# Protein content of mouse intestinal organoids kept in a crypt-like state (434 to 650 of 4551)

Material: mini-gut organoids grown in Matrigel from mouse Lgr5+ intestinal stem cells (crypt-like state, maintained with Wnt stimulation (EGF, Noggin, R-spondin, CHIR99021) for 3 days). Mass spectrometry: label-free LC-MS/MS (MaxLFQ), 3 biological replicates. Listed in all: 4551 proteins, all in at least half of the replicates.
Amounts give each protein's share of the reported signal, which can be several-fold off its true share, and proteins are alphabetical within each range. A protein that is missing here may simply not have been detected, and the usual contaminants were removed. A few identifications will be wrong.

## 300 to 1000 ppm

| gene name | protein name |
| --- | --- |
| Aars1 | Alanine--tRNA ligase, cytoplasmic |
| Abce1 | ATP-binding cassette sub-family E member 1 |
| Acaa1a | 3-ketoacyl-CoA thiolase A, peroxisomal |
| Acadl | Long-chain specific acyl-CoA dehydrogenase, mitochondrial |
| Acadvl | Very long-chain specific acyl-CoA dehydrogenase, mitochondrial |
| Aco1 | Cytoplasmic aconitate hydratase |
| Actr2 | Actin-related protein 2 |
| Aimp1 | Aminoacyl tRNA synthase complex-interacting multifunctional protein 1 |
| Ak3 | GTP:AMP phosphotransferase AK3, mitochondrial |
| Akr1a1 | Aldo-keto reductase family 1 member A1 |
| Aldh9a1 | 4-trimethylaminobutyraldehyde dehydrogenase |
| Anxa11 | Annexin A11 |
| Anxa5 | Annexin A5 |
| Anxa7 | Annexin A7 |
| Ap2b1 | AP-2 complex subunit beta |
| Arcn1 | Coatomer subunit delta |
| Arpc2 | Actin-related protein 2/3 complex subunit 2 |
| Arpc4 | Actin-related protein 2/3 complex subunit 4 |
| Asns | Asparagine synthetase [glutamine-hydrolyzing] |
| Atad3a | ATPase family AAA domain-containing protein 3A |
| Atp5f1d | ATP synthase F(1) complex subunit delta, mitochondrial |
| Atp5me | ATP synthase F(0) complex subunit e, mitochondrial |
| Atp5mg | ATP synthase F(0) complex subunit g, mitochondrial |
| Atp8b1 | Phospholipid-transporting ATPase IC |
| Bcap31 | B-cell receptor-associated protein 31 |
| Bsg | Basigin |
| Bzw1 | eIF5-mimic protein 2 |
| C1qbp | Complement component 1 Q subcomponent-binding protein, mitochondrial |
| Calu | Calumenin |
| Cand1 | Cullin-associated NEDD8-dissociated protein 1 |
| Cbx3 | Chromobox protein homolog 3 |
| Ces2e | Pyrethroid hydrolase Ces2e |
| Cgn | Cingulin |
| Chdh | Choline dehydrogenase, mitochondrial |
| Copb2 | Coatomer subunit beta' |
| Coro1c | Coronin-1C |
| Cox5a | Cytochrome c oxidase subunit 5A, mitochondrial |
| Cox6c | Cytochrome c oxidase subunit 6C |
| Cyb5r3 | NADH-cytochrome b5 reductase 3 |
| Ddb1 | DNA damage-binding protein 1 |
| Ddx1 | ATP-dependent RNA helicase DDX1 |
| Ddx20 | Probable ATP-dependent RNA helicase DDX20 |
| Ddx46 | Probable ATP-dependent RNA helicase DDX46 |
| Dhrs4 | Dehydrogenase/reductase SDR family member 4 |
| Dkc1 | H/ACA ribonucleoprotein complex subunit DKC1 |
| Dlat | Dihydrolipoyllysine-residue acetyltransferase component of pyruvate dehydrogenase complex, mitochondrial |
| Dlst | Dihydrolipoyllysine-residue succinyltransferase component of 2-oxoglutarate dehydrogenase complex, mitochondrial |
| Dpp3 | Dipeptidyl peptidase 3 |
| Dpysl2 | Dihydropyrimidinase-related protein 2 |
| Eif2s2 | Eukaryotic translation initiation factor 2 subunit 2 |
| Eif3c | Eukaryotic translation initiation factor 3 subunit C |
| Eps8l3 | Epidermal growth factor receptor kinase substrate 8-like protein 3 |
| Erp44 | Endoplasmic reticulum resident protein 44 |
| Esd | S-formylglutathione hydrolase |
| G3bp1 | Ras GTPase-activating protein-binding protein 1 |
| Gart | Trifunctional purine biosynthetic protein adenosine-3 |
| Gcn1 | Stalled ribosome sensor GCN1 |
| Gfpt1 | Glutamine--fructose-6-phosphate aminotransferase [isomerizing] 1 |
| Gnb1 | Guanine nucleotide-binding protein G(I)/G(S)/G(T) subunit beta-1 |
| Grpel1 | GrpE protein homolog 1, mitochondrial |
| Gsr | Glutathione reductase, mitochondrial |
| Gsta4 | Glutathione S-transferase A4 |
| H2az2/H2az1 | Histone H2A.V |
| Hadh | Hydroxyacyl-coenzyme A dehydrogenase, mitochondrial |
| Hdgf | Hepatoma-derived growth factor |
| Hk2 | Hexokinase-2 |
| Hnrnpul2 | Heterogeneous nuclear ribonucleoprotein U-like protein 2 |
| Hsd17b10 | 3-hydroxyacyl-CoA dehydrogenase type-2 |
| Hsd17b11 | Estradiol 17-beta-dehydrogenase 11 |
| Hsph1 | Heat shock protein 105 kDa |
| Huwe1 | E3 ubiquitin-protein ligase HUWE1 |
| Iap | Intestinal-type alkaline phosphatase |
| Idi1 | Isopentenyl-diphosphate Delta-isomerase 1 |
| Itgb1 | Integrin beta-1 |
| Jup | Junction plakoglobin |
| Kars1 | Lysine--tRNA ligase |
| Lap3 | Cytosol aminopeptidase |
| Lasp1 | LIM and SH3 domain protein 1 |
| Lgals3 | Galectin-3 |
| Lmnb2 | Lamin-B2 |
| Mars1 | Methionine--tRNA ligase, cytoplasmic |
| Mat2a | S-adenosylmethionine synthase isoform type-2 |
| Matr3 | Matrin-3 |
| Mcm3 | DNA replication licensing factor MCM3 |
| Mcm4 | DNA replication licensing factor MCM4 |
| Mcm5 | DNA replication licensing factor MCM5 |
| Metap2 | Methionine aminopeptidase 2 |
| Misp | Mitotic interactor and substrate of PLK1 |
| Mlec | Malectin |
| Mthfd1l | Monofunctional C1-tetrahydrofolate synthase, mitochondrial |
| Naca | Nascent polypeptide-associated complex subunit alpha, muscle-specific form |
| Nadk2 | NAD kinase 2, mitochondrial |
| Ndufs3 | NADH dehydrogenase [ubiquinone] iron-sulfur protein 3, mitochondrial |
| Ndufv1 | NADH dehydrogenase [ubiquinone] flavoprotein 1, mitochondrial |
| Nherf1 | Na(+)/H(+) exchange regulatory cofactor NHE-RF1 |
| Nid1 | Nidogen-1 |
| Nolc1 | Nucleolar and coiled-body phosphoprotein 1 |
| Npepps | Puromycin-sensitive aminopeptidase |
| Nsun2 | RNA cytosine C(5)-methyltransferase NSUN2 |
| Nucb1 | Nucleobindin-1 |
| Nup155 | Nuclear pore complex protein Nup155 |
| Oxct1 | Succinyl-CoA:3-ketoacid coenzyme A transferase 1, mitochondrial |
| Park7 | Parkinson disease protein 7 homolog |
| Pck2 | Phosphoenolpyruvate carboxykinase [GTP], mitochondrial |
| Pdha1 | Pyruvate dehydrogenase E1 component subunit alpha, somatic form, mitochondrial |
| Pdhb | Pyruvate dehydrogenase E1 component subunit beta, mitochondrial |
| Pklr | Pyruvate kinase PKLR |
| Pnp | Purine nucleoside phosphorylase |
| Ppa1 | Inorganic pyrophosphatase |
| Ppp1ca | Serine/threonine-protein phosphatase PP1-alpha catalytic subunit |
| Prdx3 | Thioredoxin-dependent peroxide reductase, mitochondrial |
| Prep | Prolyl endopeptidase |
| Prmt1 | Protein arginine N-methyltransferase 1 |
| Psma1 | Proteasome subunit alpha type-1 |
| Psma7 | Proteasome subunit alpha type-7 |
| Psmc1 | 26S proteasome regulatory subunit 4 |
| Psmc2 | 26S proteasome regulatory subunit 7 |
| Psmc3 | 26S proteasome regulatory subunit 6A |
| Psmc4 | 26S proteasome regulatory subunit 6B |
| Psmc5 | 26S proteasome regulatory subunit 8 |
| Psmc6 | 26S proteasome regulatory subunit 10B |
| Psmd1 | 26S proteasome non-ATPase regulatory subunit 1 |
| Psmd13 | 26S proteasome non-ATPase regulatory subunit 13 |
| Psmd6 | 26S proteasome non-ATPase regulatory subunit 6 |
| Qars1 | Glutamine--tRNA ligase |
| Rab2a | Ras-related protein Rab-2A |
| Rab6a/Rab6b | Ras-related protein Rab-6A |
| Rab7a | Ras-related protein Rab-7a |
| Raly | RNA-binding protein Raly |
| Ranbp1 | Ran-specific GTPase-activating protein |
| Rbm14 | RNA-binding protein 14 |
| Rbm3 | RNA-binding protein 3 |
| Rcc2 | Protein RCC2 |
| Rdh11 | Retinol dehydrogenase 11 |
| Rhoa | Transforming protein RhoA |
| Rnpep | Aminopeptidase B |
| Rpl22 | Large ribosomal subunit protein eL22 |
| Rpl36a | Large ribosomal subunit protein eL42 |
| Rps27 | Small ribosomal subunit protein eS27 |
| Rps28 | Small ribosomal subunit protein eS28 |
| Rtcb | RNA-splicing ligase RtcB homolog |
| Rtn4 | Reticulon-4 |
| Ruvbl1 | RuvB-like 1 |
| Ruvbl2 | RuvB-like 2 |
| Sars1 | Serine--tRNA ligase, cytoplasmic |
| Sec31a | Protein transport protein Sec31A |
| Sec61a1/Sec61a2 | Protein transport protein Sec61 subunit alpha isoform 1 |
| Serpinb1a | Leukocyte elastase inhibitor A |
| Serpinb6 | Serpin B6 |
| Sf3a1 | Splicing factor 3A subunit 1 |
| Slc25a24 | Mitochondrial adenyl nucleotide antiporter SLC25A24 |
| Slc3a2 | Amino acid transporter heavy chain SLC3A2 |
| Snrpd2 | Small nuclear ribonucleoprotein Sm D2 |
| Snrpd3 | Small nuclear ribonucleoprotein Sm D3 |
| Srrm2 | Serine/arginine repetitive matrix protein 2 |
| Srrt | Serrate RNA effector molecule homolog |
| Srsf6 | Serine/arginine-rich splicing factor 6 |
| Sucla2 | Succinate--CoA ligase [ADP-forming] subunit beta, mitochondrial |
| Suox | Sulfite oxidase, mitochondrial |
| Tars1 | Threonine--tRNA ligase 1, cytoplasmic |
| Tln1 | Talin-1 |
| Tmed10 | Transmembrane emp24 domain-containing protein 10 |
| Tmed5 | Transmembrane emp24 domain-containing protein 5 |
| Tomm70 | Mitochondrial import receptor subunit TOM70 |
| Tpt1 | Translationally-controlled tumor protein |
| Txnl1 | Thioredoxin-like protein 1 |
| Upf1 | Regulator of nonsense transcripts 1 |
| Uqcrb | Cytochrome b-c1 complex subunit 7 |
| Wars1 | Tryptophan--tRNA ligase, cytoplasmic |
| Ywhab | 14-3-3 protein beta/alpha |
| Ywhag | 14-3-3 protein gamma |
| Ywhah | 14-3-3 protein eta |

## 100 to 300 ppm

| gene | protein name |
| --- | --- |
| Aacs | Acetoacetyl-CoA synthetase |
| Abcd3 | ATP-binding cassette sub-family D member 3 |
| Ak2 | Adenylate kinase 2, mitochondrial |
| Akr1b1 | Aldo-keto reductase family 1 member B1 |
| Alyref | THO complex subunit 4 |
| Caprin1 | Caprin-1 |
| Cnbp | CCHC-type zinc finger nucleic acid binding protein |
| Copg1 | Coatomer subunit gamma-1 |
| Cotl1 | Coactosin-like protein |
| Cttn | Src substrate cortactin |
| Ddx17 | Probable ATP-dependent RNA helicase DDX17 |
| Dnaja1 | DnaJ homolog subfamily A member 1 |
| Dnaja2 | DnaJ homolog subfamily A member 2 |
| Dsg2 | Desmoglein-2 |
| Eif3l | Eukaryotic translation initiation factor 3 subunit L |
| Eif6 | Eukaryotic translation initiation factor 6 |
| Erlin2 | Erlin-2 |
| FAM120A | Constitutive coactivator of PPAR-gamma-like protein 1 |
| Fam162a | Protein FAM162A |
| Golm1 | Golgi membrane protein 1 |
| Kif5b | Kinesin-1 heavy chain |
| Ktn1 | Kinectin |
| Lgals9 | Galectin-9 |
| Marcks | Myristoylated alanine-rich C-kinase substrate |
| Mcu | Calcium uniporter protein, mitochondrial |
| Mtch2 | Mitochondrial carrier homolog 2 |
| Nomo1 | BOS complex subunit NOMO1 |
| Pcbp2 | Poly(rC)-binding protein 2 |
| Ppid | Peptidyl-prolyl cis-trans isomerase D |
| Ppp1r1b | Protein phosphatase 1 regulatory subunit 1B |
| Psat1 | Phosphoserine aminotransferase |
| Psma2 | Proteasome subunit alpha type-2 |
| Ptges3 | Prostaglandin E synthase 3 |
| Rab14 | Ras-related protein Rab-14 |
| Rcc1 | Regulator of chromosome condensation |
| Sfxn1 | Sideroflexin-1 |
| Shmt1 | Serine hydroxymethyltransferase, cytosolic |
| Smc3 | Structural maintenance of chromosomes protein 3 |
| Smc4 | Structural maintenance of chromosomes protein 4 |
| Snrnp70 | U1 small nuclear ribonucleoprotein 70 kDa |
| Ssr4 | Translocon-associated protein subunit delta |
| Ssrp1 | FACT complex subunit SSRP1 |
| Stoml2 | Stomatin-like protein 2, mitochondrial |
| Tmsb4x | Thymosin beta-4 |
| Xpo1 | Exportin-1 |